# Uncharacterized protein (YTHDC2) in Gallus gallus

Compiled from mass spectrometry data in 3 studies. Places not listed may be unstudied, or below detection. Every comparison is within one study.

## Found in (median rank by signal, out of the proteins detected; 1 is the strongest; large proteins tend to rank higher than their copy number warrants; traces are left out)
- bursa of Fabricius (Gallus gallus with Reticuloendotheliosis virus)	#3400 of 5600 (1 study)
- midbrain	#3700 of 5800 (1 study)

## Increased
- chondrogenic micromass cultures from chicken embryonic limb bud chondroprogenitor cells | day 6 vs day 1 of chondrogenic culture | 1.5-fold (n=3)